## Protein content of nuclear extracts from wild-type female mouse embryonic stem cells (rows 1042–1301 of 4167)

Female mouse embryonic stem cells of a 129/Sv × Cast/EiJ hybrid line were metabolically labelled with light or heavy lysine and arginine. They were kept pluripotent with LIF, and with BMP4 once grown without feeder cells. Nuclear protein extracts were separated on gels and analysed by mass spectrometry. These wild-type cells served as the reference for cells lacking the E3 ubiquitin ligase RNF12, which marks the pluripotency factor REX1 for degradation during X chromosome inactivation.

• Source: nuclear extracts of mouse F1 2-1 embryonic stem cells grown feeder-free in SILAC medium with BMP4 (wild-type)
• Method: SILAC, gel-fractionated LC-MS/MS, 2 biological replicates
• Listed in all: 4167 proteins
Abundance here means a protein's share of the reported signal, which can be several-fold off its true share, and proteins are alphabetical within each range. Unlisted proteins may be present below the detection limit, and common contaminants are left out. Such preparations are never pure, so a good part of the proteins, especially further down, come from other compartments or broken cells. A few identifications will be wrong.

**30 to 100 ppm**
{"Gene name": "Abracl", "Protein id": "Q4KML4", "Description": "Costars family protein ABRACL"}
{"Gene name": "Acat2", "Protein id": "Q8CAY6", "Description": "Acetyl-CoA acetyltransferase, cytosolic"}
{"Gene name": "Acot7", "Protein id": "Q91V12", "Description": "Cytosolic acyl coenzyme A thioester hydrolase"}
{"Gene name": "Actr1b", "Protein id": "Q8R5C5", "Description": "Beta-centractin"}
{"Gene name": "Adk", "Protein id": "P55264", "Description": "Adenosine kinase"}
{"Gene name": "Adrm1", "Protein id": "Q9JKV1", "Description": "Proteasomal ubiquitin receptor ADRM1"}
{"Gene name": "Akap8", "Protein id": "Q9DBR0", "Description": "A-kinase anchor protein 8"}
{"Gene name": "Aldh16a1", "Protein id": "Q571I9", "Description": "Aldehyde dehydrogenase family 16 member A1"}
{"Gene name": "Aldh18a1", "Protein id": "Q9Z110", "Description": "Delta-1-pyrroline-5-carboxylate synthase"}
{"Gene name": "Anapc1", "Protein id": "P53995", "Description": "Anaphase-promoting complex subunit 1"}
{"Gene name": "Ankhd1", "Protein id": "E9Q1M6", "Description": "Ankyrin repeat and KH domain containing 1"}
{"Gene name": "Anxa11", "Protein id": "P97384", "Description": "Annexin A11"}
{"Gene name": "Anxa7", "Protein id": "Q07076", "Description": "Annexin A7"}
{"Gene name": "Ap2a1", "Protein id": "P17426", "Description": "AP-2 complex subunit alpha-1"}
{"Gene name": "Arpc5l", "Protein id": "Q9D898", "Description": "Actin-related protein 2/3 complex subunit 5-like protein"}
{"Gene name": "Atox1", "Protein id": "O08997", "Description": "Copper transport protein ATOX1"}
{"Gene name": "Atp5pb", "Protein id": "Q9CQQ7", "Description": "ATP synthase peripheral stalk subunit b, mitochondrial"}
{"Gene name": "Aurkb", "Protein id": "O70126", "Description": "Aurora kinase B"}
{"Gene name": "Bend3", "Protein id": "Q6PAL0", "Description": "BEN domain-containing protein 3"}
{"Gene name": "Bid", "Protein id": "P70444", "Description": "BH3-interacting domain death agonist"}
{"Gene name": "Blvrb", "Protein id": "Q923D2", "Description": "Flavin reductase (NADPH)"}
{"Gene name": "Bysl", "Protein id": "O54825", "Description": "Bystin"}
{"Gene name": "Calm1", "Protein id": "Q3UKW2", "Description": "Calmodulin"}
{"Gene name": "Cand2", "Protein id": "Q6ZQ73", "Description": "Cullin-associated NEDD8-dissociated protein 2"}
{"Gene name": "Casp3", "Protein id": "P70677", "Description": "Caspase-3"}
{"Gene name": "Castor1", "Protein id": "Q9CWQ8", "Description": "Cytosolic arginine sensor for mTORC1 subunit 1"}
{"Gene name": "Cbx5", "Protein id": "Q61686", "Description": "Chromobox protein homolog 5"}
{"Gene name": "Ccdc43", "Protein id": "Q9CR29", "Description": "Coiled-coil domain-containing protein 43"}
{"Gene name": "Ccnh", "Protein id": "Q61458", "Description": "Cyclin-H"}
{"Gene name": "Cdc73", "Protein id": "Q8JZM7", "Description": "Parafibromin"}
{"Gene name": "Cdh1", "Protein id": "P09803", "Description": "Cadherin-1"}
{"Gene name": "Cdk11b", "Protein id": "P24788", "Description": "Cyclin-dependent kinase 11B"}
{"Gene name": "Cdk2ap1", "Protein id": "O35207", "Description": "Cyclin-dependent kinase 2-associated protein 1"}
{"Gene name": "Cherp", "Protein id": "Q8CGZ0", "Description": "Calcium homeostasis endoplasmic reticulum protein"}
{"Gene name": "Clns1a", "Protein id": "Q61189", "Description": "Methylosome subunit pICln"}
{"Gene name": "Cnbp", "Protein id": "P53996", "Description": "CCHC-type zinc finger nucleic acid binding protein"}
{"Gene name": "Cnot9", "Protein id": "Q9JKY0", "Description": "CCR4-NOT transcription complex subunit 9"}
{"Gene name": "Copg2", "Protein id": "Q9QXK3", "Description": "Coatomer subunit gamma-2"}
{"Gene name": "Cops5", "Protein id": "O35864", "Description": "COP9 signalosome complex subunit 5"}
{"Gene name": "Cops7b", "Protein id": "Q8BV13", "Description": "COP9 signalosome complex subunit 7b"}
{"Gene name": "Cotl1", "Protein id": "Q9CQI6", "Description": "Coactosin-like protein"}
{"Gene name": "Cpsf3", "Protein id": "Q9QXK7", "Description": "Cleavage and polyadenylation specificity factor subunit 3"}
{"Gene name": "Crip2", "Protein id": "Q9DCT8", "Description": "Cysteine-rich protein 2"}
{"Gene name": "Cstb", "Protein id": "Q62426", "Description": "Cystatin-B"}
{"Gene name": "Ctnnb1", "Protein id": "Q02248", "Description": "Catenin beta-1"}
{"Gene name": "Ctr9", "Protein id": "Q62018", "Description": "RNA polymerase-associated protein CTR9 homolog"}
{"Gene name": "Cul1", "Protein id": "Q9WTX6", "Description": "Cullin-1"}
{"Gene name": "Cul2", "Protein id": "Q9D4H8", "Description": "Cullin-2"}
{"Gene name": "Dcps", "Protein id": "Q9DAR7", "Description": "m7GpppX diphosphatase"}
{"Gene name": "Dctn1", "Protein id": "O08788", "Description": "Dynactin subunit 1"}
{"Gene name": "Ddah2", "Protein id": "Q99LD8", "Description": "Putative hydrolase DDAH2"}
{"Gene name": "Ddx49", "Protein id": "Q4FZF3", "Description": "Probable ATP-dependent RNA helicase DDX49"}
{"Gene name": "Ddx52", "Protein id": "Q8K301", "Description": "Probable ATP-dependent RNA helicase DDX52"}
{"Gene name": "Dera", "Protein id": "Q91YP3", "Description": "Deoxyribose-phosphate aldolase"}
{"Gene name": "Dhx29", "Protein id": "Q6PGC1", "Description": "ATP-dependent RNA helicase DHX29"}
{"Gene name": "Dhx37", "Protein id": "Q6NZL1", "Description": "DEAH (Asp-Glu-Ala-His) box polypeptide 37"}
{"Gene name": "Dhx38", "Protein id": "Q80X98", "Description": "Pre-mRNA-splicing factor ATP-dependent RNA helicase PRP16"}
{"Gene name": "Dimt1", "Protein id": "Q9D0D4", "Description": "Dimethyladenosine transferase"}
{"Gene name": "Dnajc17", "Protein id": "Q91WT4", "Description": "DnaJ homolog subfamily C member 17"}
{"Gene name": "Dnpep", "Protein id": "Q9Z2W0", "Description": "Aspartyl aminopeptidase"}
{"Gene name": "Dock7", "Protein id": "Q8R1A4", "Description": "Dedicator of cytokinesis protein 7"}
{"Gene name": "Dync1i2", "Protein id": "O88487", "Description": "Cytoplasmic dynein 1 intermediate chain 2"}
{"Gene name": "Edf1", "Protein id": "Q9JMG1", "Description": "Endothelial differentiation-related factor 1"}
{"Gene name": "Eed", "Protein id": "Q921E6", "Description": "Polycomb protein EED"}
{"Gene name": "Eef1e1", "Protein id": "Q9D1M4", "Description": "Eukaryotic translation elongation factor 1 epsilon-1"}
{"Gene name": "Eif1a", "Protein id": "Q60872", "Description": "Eukaryotic translation initiation factor 1A"}
{"Gene name": "Eif2b2", "Protein id": "Q99LD9", "Description": "Translation initiation factor eIF2B subunit beta"}
{"Gene name": "Eif2b3", "Protein id": "B1AUN2", "Description": "Translation initiation factor eIF2B subunit gamma"}
{"Gene name": "Eif2b5", "Protein id": "Q8CHW4", "Description": "Translation initiation factor eIF2B subunit epsilon"}
{"Gene name": "Eif2d", "Protein id": "Q61211", "Description": "Eukaryotic translation initiation factor 2D"}
{"Gene name": "Eif4a2", "Protein id": "P10630", "Description": "Eukaryotic initiation factor 4A-II"}
{"Gene name": "Elp3", "Protein id": "Q9CZX0", "Description": "Elongator complex protein 3"}
{"Gene name": "Emc8", "Protein id": "O70378", "Description": "ER membrane protein complex subunit 8"}
{"Gene name": "Emg1", "Protein id": "O35130", "Description": "Ribosomal RNA small subunit methyltransferase NEP1"}
{"Gene name": "Epb41l2", "Protein id": "O70318", "Description": "Band 4.1-like protein 2"}
{"Gene name": "Espl1", "Protein id": "P60330", "Description": "Separin"}
{"Gene name": "Ewsr1", "Protein id": "Q61545", "Description": "RNA-binding protein EWS"}
{"Gene name": "Exosc10", "Protein id": "P56960", "Description": "Exosome complex component 10"}
{"Gene name": "Exosc6", "Protein id": "Q8BTW3", "Description": "Exosome complex component MTR3"}
{"Gene name": "Faf1", "Protein id": "P54731", "Description": "FAS-associated factor 1"}
{"Gene name": "Fam98b", "Protein id": "Q80VD1", "Description": "Protein FAM98B"}
{"Gene name": "Fancd2", "Protein id": "Q80V62", "Description": "Fanconi anemia group D2 protein homolog"}
{"Gene name": "Fau", "Protein id": "P62862", "Description": "Ubiquitin-like FUBI-ribosomal protein eS30 fusion protein"}
{"Gene name": "Fip1l1", "Protein id": "Q9D824", "Description": "Pre-mRNA 3'-end-processing factor FIP1"}
{"Gene name": "Fmr1", "Protein id": "P35922", "Description": "Fragile X messenger ribonucleoprotein 1"}
{"Gene name": "Fnta", "Protein id": "Q61239", "Description": "Protein farnesyltransferase/geranylgeranyltransferase type-1 subunit alpha"}
{"Gene name": "Ftsj3", "Protein id": "Q9DBE9", "Description": "pre-rRNA 2'-O-ribose RNA methyltransferase FTSJ3"}
{"Gene name": "Gemin2", "Protein id": "Q9CQQ4", "Description": "Gem-associated protein 2"}
{"Gene name": "Get4", "Protein id": "Q9D1H7", "Description": "Golgi to ER traffic protein 4 homolog"}
{"Gene name": "Gigyf2", "Protein id": "Q6Y7W8", "Description": "GRB10-interacting GYF protein 2"}
{"Gene name": "Gmfb", "Protein id": "Q9CQI3", "Description": "Glia maturation factor beta"}
{"Gene name": "Gnb1", "Protein id": "P62874", "Description": "Guanine nucleotide-binding protein G(I)/G(S)/G(T) subunit beta-1"}
{"Gene name": "Golph3", "Protein id": "Q9CRA5", "Description": "Golgi phosphoprotein 3"}
{"Gene name": "Gps1", "Protein id": "Q99LD4", "Description": "COP9 signalosome complex subunit 1"}
{"Gene name": "Grb2", "Protein id": "Q60631", "Description": "Growth factor receptor-bound protein 2"}
{"Gene name": "Gsr", "Protein id": "P47791", "Description": "Glutathione reductase, mitochondrial"}
{"Gene name": "Gstm2", "Protein id": "P15626", "Description": "Glutathione S-transferase Mu 2"}
{"Gene name": "Gstp2", "Protein id": "P46425", "Description": "Glutathione S-transferase P 2"}
{"Gene name": "Gtf2f2", "Protein id": "Q8R0A0", "Description": "General transcription factor IIF subunit 2"}
{"Gene name": "Gtf3c4", "Protein id": "Q8BMQ2", "Description": "General transcription factor 3C polypeptide 4"}
{"Gene name": "H1-3", "Protein id": "P43277", "Description": "Histone H1.3"}
{"Gene name": "H1-4", "Protein id": "P43274", "Description": "Histone H1.4"}
{"Gene name": "Hars1", "Protein id": "Q61035", "Description": "Histidine--tRNA ligase, cytoplasmic"}
{"Gene name": "Hdac6", "Protein id": "Q9Z2V5", "Description": "Protein deacetylase HDAC6"}
{"Gene name": "Heatr1", "Protein id": "G3X9B1", "Description": "HEAT repeat-containing protein 1"}
{"Gene name": "Heatr3", "Protein id": "Q8BQM4", "Description": "HEAT repeat-containing protein 3"}
{"Gene name": "Hectd1", "Protein id": "Q69ZR2", "Description": "E3 ubiquitin-protein ligase HECTD1"}
{"Gene name": "Herc4", "Protein id": "Q6PAV2", "Description": "Probable E3 ubiquitin-protein ligase HERC4"}
{"Gene name": "Hmbs", "Protein id": "P22907", "Description": "Porphobilinogen deaminase"}
{"Gene name": "Hpf1", "Protein id": "Q8CFE2", "Description": "Histone PARylation factor 1"}
{"Gene name": "Ik", "Protein id": "Q9Z1M8", "Description": "Protein Red"}
{"Gene name": "Impa2", "Protein id": "Q91UZ5", "Description": "Inositol monophosphatase 2"}
{"Gene name": "Isoc1", "Protein id": "Q91V64", "Description": "Isochorismatase domain-containing protein 1"}
{"Gene name": "Isoc2a", "Protein id": "P85094", "Description": "Isochorismatase domain-containing protein 2A"}
{"Gene name": "Kif13b", "Protein id": "E9Q4K7", "Description": "Kinesin-like protein"}
{"Gene name": "Kif15", "Protein id": "Q6P9L6", "Description": "Kinesin-like protein KIF15"}
{"Gene name": "Kifc1", "Protein id": "Q9QWT9", "Description": "Kinesin-like protein KIFC1"}
{"Gene name": "Kmt2b", "Protein id": "O08550", "Description": "Histone-lysine N-methyltransferase 2B"}
{"Gene name": "Kpna1", "Protein id": "Q60960", "Description": "Importin subunit alpha-5"}
{"Gene name": "Kpna6", "Protein id": "O35345", "Description": "Importin subunit alpha-7"}
{"Gene name": "Lactb2", "Protein id": "Q99KR3", "Description": "Endoribonuclease LACTB2"}
{"Gene name": "Lima1", "Protein id": "Q9ERG0", "Description": "LIM domain and actin-binding protein 1"}
{"Gene name": "Lonp1", "Protein id": "Q8CGK3", "Description": "Lon protease homolog, mitochondrial"}
{"Gene name": "Lrrc40", "Protein id": "Q9CRC8", "Description": "Leucine-rich repeat-containing protein 40"}
{"Gene name": "Lrrc59", "Protein id": "Q922Q8", "Description": "Leucine-rich repeat-containing protein 59"}
{"Gene name": "Lsm12", "Protein id": "Q9D0R8", "Description": "Protein LSM12"}
{"Gene name": "Lsm5", "Protein id": "P62322", "Description": "U6 snRNA-associated Sm-like protein LSm5"}
{"Gene name": "Ltn1", "Protein id": "Q6A009", "Description": "E3 ubiquitin-protein ligase listerin"}
{"Gene name": "Lypla1", "Protein id": "P97823", "Description": "Acyl-protein thioesterase 1"}
{"Gene name": "Map2k1", "Protein id": "P31938", "Description": "Dual specificity mitogen-activated protein kinase kinase 1"}
{"Gene name": "Mesd", "Protein id": "Q9ERE7", "Description": "LRP chaperone MESD"}
{"Gene name": "Mga", "Protein id": "A2AWL7", "Description": "MAX gene-associated protein"}
{"Gene name": "Mms19", "Protein id": "Q9D071", "Description": "MMS19 nucleotide excision repair protein homolog"}
{"Gene name": "Morf4l2", "Protein id": "Q9R0Q4", "Description": "Mortality factor 4-like protein 2"}
{"Gene name": "Mrfap1", "Protein id": "Q9CQL7", "Description": "MORF4 family-associated protein 1"}
{"Gene name": "Msto1", "Protein id": "Q2YDW2", "Description": "Protein misato homolog 1"}
{"Gene name": "Mta1", "Protein id": "Q8K4B0", "Description": "Metastasis-associated protein MTA1"}
{"Gene name": "Mtch2", "Protein id": "Q791V5", "Description": "Mitochondrial carrier homolog 2"}
{"Gene name": "Mthfd2", "Protein id": "P18155", "Description": "Bifunctional methylenetetrahydrofolate dehydrogenase/cyclohydrolase, mitochondrial"}
{"Gene name": "Myh14", "Protein id": "Q6URW6", "Description": "Myosin-14"}
{"Gene name": "Nae1", "Protein id": "Q8VBW6", "Description": "NEDD8-activating enzyme E1 regulatory subunit"}
{"Gene name": "Nampt", "Protein id": "Q99KQ4", "Description": "Nicotinamide phosphoribosyltransferase"}
{"Gene name": "Nap1l4", "Protein id": "Q78ZA7", "Description": "Nucleosome assembly protein 1-like 4"}
{"Gene name": "Naxe", "Protein id": "Q8K4Z3", "Description": "NAD(P)H-hydrate epimerase"}
{"Gene name": "Ncbp1", "Protein id": "Q3UYV9", "Description": "Nuclear cap-binding protein subunit 1"}
{"Gene name": "Nelfa", "Protein id": "Q8BG30", "Description": "Negative elongation factor A"}
{"Gene name": "Nif3l1", "Protein id": "Q9EQ80", "Description": "NIF3-like protein 1"}
{"Gene name": "Nipbl", "Protein id": "Q6KCD5", "Description": "Nipped-B-like protein"}
{"Gene name": "Nipsnap1", "Protein id": "O55125", "Description": "Protein NipSnap homolog 1"}
{"Gene name": "Nmral1", "Protein id": "Q8K2T1", "Description": "NmrA-like family domain-containing protein 1"}
{"Gene name": "Nol9", "Protein id": "Q3TZX8", "Description": "Polynucleotide 5'-hydroxyl-kinase NOL9"}
{"Gene name": "Npl", "Protein id": "Q9DCJ9", "Description": "N-acetylneuraminate lyase"}
{"Gene name": "Nploc4", "Protein id": "P60670", "Description": "Nuclear protein localization protein 4 homolog"}
{"Gene name": "Nt5c", "Protein id": "Q9JM14", "Description": "5'(3')-deoxyribonucleotidase, cytosolic type"}
{"Gene name": "Nudcd2", "Protein id": "Q9CQ48", "Description": "NudC domain-containing protein 2"}
{"Gene name": "Nup107", "Protein id": "Q8BH74", "Description": "Nuclear pore complex protein Nup107"}
{"Gene name": "Nup62", "Protein id": "Q63850", "Description": "Nuclear pore glycoprotein p62"}
{"Gene name": "Nup98", "Protein id": "Q6PFD9", "Description": "Nuclear pore complex protein Nup98-Nup96"}
{"Gene name": "Oga", "Protein id": "Q9EQQ9", "Description": "Protein O-GlcNAcase"}
{"Gene name": "Ostf1", "Protein id": "Q62422", "Description": "Osteoclast-stimulating factor 1"}
{"Gene name": "Pak1ip1", "Protein id": "Q9DCE5", "Description": "p21-activated protein kinase-interacting protein 1"}
{"Gene name": "Pbrm1", "Protein id": "Q8BSQ9", "Description": "Protein polybromo-1"}
{"Gene name": "Pdcd10", "Protein id": "Q8VE70", "Description": "Programmed cell death protein 10"}
{"Gene name": "Pdcd6", "Protein id": "P12815", "Description": "Programmed cell death protein 6"}
{"Gene name": "Pdha1", "Protein id": "P35486", "Description": "Pyruvate dehydrogenase E1 component subunit alpha, somatic form, mitochondrial"}
{"Gene name": "Pea15", "Protein id": "Q62048", "Description": "Astrocytic phosphoprotein PEA-15"}
{"Gene name": "Pes1", "Protein id": "Q9EQ61", "Description": "Pescadillo homolog"}
{"Gene name": "Pfdn5", "Protein id": "Q9WU28", "Description": "Prefoldin subunit 5"}
{"Gene name": "Phf3", "Protein id": "B2RQG2", "Description": "PHD finger protein 3"}
{"Gene name": "Picalm", "Protein id": "Q7M6Y3", "Description": "Phosphatidylinositol-binding clathrin assembly protein"}
{"Gene name": "Pitrm1", "Protein id": "Q8K411", "Description": "Presequence protease, mitochondrial"}
{"Gene name": "Pls3", "Protein id": "Q99K51", "Description": "Plastin-3"}
{"Gene name": "Pnn", "Protein id": "O35691", "Description": "Pinin"}
{"Gene name": "Pole", "Protein id": "Q9WVF7", "Description": "DNA polymerase epsilon catalytic subunit A"}
{"Gene name": "Pop1", "Protein id": "Q9D4G5", "Description": "Processing of precursor 1, ribonuclease P/MRP family, (S. cerevisiae)"}
{"Gene name": "Ppm1g", "Protein id": "Q61074", "Description": "Protein phosphatase 1G"}
{"Gene name": "Ppp1r7", "Protein id": "Q3UM45", "Description": "Protein phosphatase 1 regulatory subunit 7"}
{"Gene name": "Ppp1r8", "Protein id": "Q8R3G1", "Description": "Nuclear inhibitor of protein phosphatase 1"}
{"Gene name": "Ppp2r5d", "Protein id": "Q91V89", "Description": "Serine/threonine-protein phosphatase 2A 56 kDa regulatory subunit"}
{"Gene name": "Ppp4c", "Protein id": "P97470", "Description": "Serine/threonine-protein phosphatase 4 catalytic subunit"}
{"Gene name": "Ppp4r3a", "Protein id": "Q6P2K6", "Description": "Serine/threonine-protein phosphatase 4 regulatory subunit 3A"}
{"Gene name": "Ppp5c", "Protein id": "Q60676", "Description": "Serine/threonine-protein phosphatase 5"}
{"Gene name": "Prdx3", "Protein id": "P20108", "Description": "Thioredoxin-dependent peroxide reductase, mitochondrial"}
{"Gene name": "Prim2", "Protein id": "P33610", "Description": "DNA primase large subunit"}
{"Gene name": "Prpsap2", "Protein id": "Q8R574", "Description": "Phosphoribosyl pyrophosphate synthase-associated protein 2"}
{"Gene name": "Psmg1", "Protein id": "Q9JK23", "Description": "Proteasome assembly chaperone 1"}
{"Gene name": "Psph", "Protein id": "Q99LS3", "Description": "Phosphoserine phosphatase"}
{"Gene name": "Pura", "Protein id": "P42669", "Description": "Transcriptional activator protein Pur-alpha"}
{"Gene name": "Pus7", "Protein id": "Q91VU7", "Description": "Pseudouridylate synthase 7 homolog"}
{"Gene name": "Rab10", "Protein id": "P61027", "Description": "Ras-related protein Rab-10"}
{"Gene name": "Rab14", "Protein id": "Q91V41", "Description": "Ras-related protein Rab-14"}
{"Gene name": "Rab5a", "Protein id": "Q9CQD1", "Description": "Ras-related protein Rab-5A"}
{"Gene name": "Rap1b/Rap1a", "Protein id": "Q99JI6", "Description": "Ras-related protein Rap-1b"}
{"Gene name": "Rbm14", "Protein id": "Q8C2Q3", "Description": "RNA-binding protein 14"}
{"Gene name": "Rbm15", "Protein id": "Q0VBL3", "Description": "RNA-binding protein 15"}
{"Gene name": "Rbm19", "Protein id": "Q8R3C6", "Description": "Probable RNA-binding protein 19"}
{"Gene name": "Rbm28", "Protein id": "Q8CGC6", "Description": "RNA-binding protein 28"}
{"Gene name": "Rfc1", "Protein id": "P35601", "Description": "Replication factor C subunit 1"}
{"Gene name": "Rfc2", "Protein id": "Q9WUK4", "Description": "Replication factor C subunit 2"}
{"Gene name": "Rfc4", "Protein id": "Q99J62", "Description": "Replication factor C subunit 4"}
{"Gene name": "Rnaseh2a", "Protein id": "Q9CWY8", "Description": "Ribonuclease H2 subunit A"}
{"Gene name": "Rnh1", "Protein id": "Q91VI7", "Description": "Ribonuclease inhibitor"}
{"Gene name": "Rnmt", "Protein id": "Q9D0L8", "Description": "mRNA cap guanine-N(7) methyltransferase"}
{"Gene name": "Rpa2", "Protein id": "Q62193", "Description": "Replication protein A 32 kDa subunit"}
{"Gene name": "Rpap1", "Protein id": "Q80TE0", "Description": "RNA polymerase II-associated protein 1"}
{"Gene name": "Rps29", "Protein id": "P62274", "Description": "Small ribosomal subunit protein uS14"}
{"Gene name": "Rrbp1", "Protein id": "Q99PL5", "Description": "Ribosome-binding protein 1"}
{"Gene name": "Rtn4", "Protein id": "Q99P72", "Description": "Reticulon-4"}
{"Gene name": "Sar1a", "Protein id": "Q99JZ4", "Description": "small monomeric GTPase"}
{"Gene name": "Sart1", "Protein id": "Q9Z315", "Description": "U4/U6.U5 tri-snRNP-associated protein 1"}
{"Gene name": "Sbno1", "Protein id": "Q689Z5", "Description": "Protein strawberry notch homolog 1"}
{"Gene name": "Sec23a", "Protein id": "Q01405", "Description": "Protein transport protein Sec23A"}
{"Gene name": "Serpinb6", "Protein id": "Q60854", "Description": "Serpin B6"}
{"Gene name": "Sirt1", "Protein id": "Q923E4", "Description": "NAD-dependent protein deacetylase sirtuin-1"}
{"Gene name": "Slk", "Protein id": "O54988", "Description": "STE20-like serine/threonine-protein kinase"}
{"Gene name": "Sltm", "Protein id": "Q8CH25", "Description": "SAFB-like transcription modulator"}
{"Gene name": "Smarcad1", "Protein id": "Q04692", "Description": "SWI/SNF-related matrix-associated actin-dependent regulator of chromatin subfamily A containing DEAD/H box 1"}
{"Gene name": "Snx12", "Protein id": "O70493", "Description": "Sorting nexin-12"}
{"Gene name": "Snx5", "Protein id": "Q9D8U8", "Description": "Sorting nexin-5"}
{"Gene name": "Son", "Protein id": "Q9QX47", "Description": "Protein SON"}
{"Gene name": "Spag7", "Protein id": "Q7TNE3", "Description": "Sperm-associated antigen 7"}
{"Gene name": "Srek1", "Protein id": "Q8BZX4", "Description": "Splicing regulatory glutamine/lysine-rich protein 1"}
{"Gene name": "Srp72", "Protein id": "F8VQC1", "Description": "Signal recognition particle subunit SRP72"}
{"Gene name": "Srpk1", "Protein id": "O70551", "Description": "SRSF protein kinase 1"}
{"Gene name": "Srsf11", "Protein id": "Q3UIX4", "Description": "Serine and arginine-rich splicing factor 11"}
{"Gene name": "Stmn1", "Protein id": "P54227", "Description": "Stathmin"}
{"Gene name": "Suclg2", "Protein id": "Q9Z2I8", "Description": "Succinate--CoA ligase [GDP-forming] subunit beta, mitochondrial"}
{"Gene name": "Sumo2", "Protein id": "P61957", "Description": "Small ubiquitin-related modifier 2"}
{"Gene name": "Suz12", "Protein id": "Q80U70", "Description": "Polycomb protein Suz12"}
{"Gene name": "Taf2", "Protein id": "Q8C176", "Description": "Transcription initiation factor TFIID subunit 2"}
{"Gene name": "Terf1", "Protein id": "P70371", "Description": "Telomeric repeat-binding factor 1"}
{"Gene name": "Thoc5", "Protein id": "A0A0R4J0J6", "Description": "THO complex 5"}
{"Gene name": "Thoc6", "Protein id": "Q5U4D9", "Description": "THO complex subunit 6 homolog"}
{"Gene name": "Tial1", "Protein id": "P70318", "Description": "Nucleolysin TIAR"}
{"Gene name": "Timeless", "Protein id": "Q9R1X4", "Description": "Protein timeless homolog"}
{"Gene name": "Tjp1", "Protein id": "P39447", "Description": "Tight junction protein 1"}
{"Gene name": "Tln2", "Protein id": "Q71LX4", "Description": "Talin-2"}
{"Gene name": "Tma16", "Protein id": "Q9CR02", "Description": "Translation machinery-associated protein 16"}
{"Gene name": "Tnpo2", "Protein id": "Q99LG2", "Description": "Transportin-2"}
{"Gene name": "Tnpo3", "Protein id": "Q6P2B1", "Description": "Transportin-3"}
{"Gene name": "Tra2a", "Protein id": "Q6PFR5", "Description": "Transformer-2 protein homolog alpha"}
{"Gene name": "Trmt112", "Protein id": "Q9DCG9", "Description": "Multifunctional methyltransferase subunit TRM112-like protein"}
{"Gene name": "Ttll12", "Protein id": "Q3UDE2", "Description": "Tubulin--tyrosine ligase-like protein 12"}
{"Gene name": "Txnl4a", "Protein id": "P83877", "Description": "Thioredoxin-like protein 4A"}
{"Gene name": "Tyms", "Protein id": "P07607", "Description": "Thymidylate synthase"}
{"Gene name": "Ubap2", "Protein id": "Q91VX2", "Description": "Ubiquitin-associated protein 2"}
{"Gene name": "Ube2o", "Protein id": "Q6ZPJ3", "Description": "(E3-independent) E2 ubiquitin-conjugating enzyme UBE2O"}
{"Gene name": "Ube2v2", "Protein id": "Q9D2M8", "Description": "Ubiquitin-conjugating enzyme E2 variant 2"}
{"Gene name": "Ubr2", "Protein id": "Q6WKZ8", "Description": "E3 ubiquitin-protein ligase UBR2"}
{"Gene name": "Uck2", "Protein id": "Q99PM9", "Description": "Uridine-cytidine kinase 2"}
{"Gene name": "Urod", "Protein id": "P70697", "Description": "Uroporphyrinogen decarboxylase"}
{"Gene name": "Uso1", "Protein id": "Q9Z1Z0", "Description": "General vesicular transport factor p115"}
{"Gene name": "Usp24", "Protein id": "B1AY13", "Description": "Ubiquitin carboxyl-terminal hydrolase 24"}
{"Gene name": "Usp28", "Protein id": "Q5I043", "Description": "Ubiquitin carboxyl-terminal hydrolase 28"}
{"Gene name": "Wdr1", "Protein id": "O88342", "Description": "WD repeat-containing protein 1"}
{"Gene name": "Wdr18", "Protein id": "Q4VBE8", "Description": "WD repeat-containing protein 18"}
{"Gene name": "Wdr36", "Protein id": "Q3TAQ9", "Description": "WD repeat domain 36"}
{"Gene name": "Zc3h18", "Protein id": "Q0P678", "Description": "Zinc finger CCCH domain-containing protein 18"}
{"Gene name": "Zc3hc1", "Protein id": "Q80YV2", "Description": "Zinc finger C3HC-type protein 1"}
{"Gene name": "Znf207", "Protein id": "Q9JMD0", "Description": "BUB3-interacting and GLEBS motif-containing protein ZNF207"}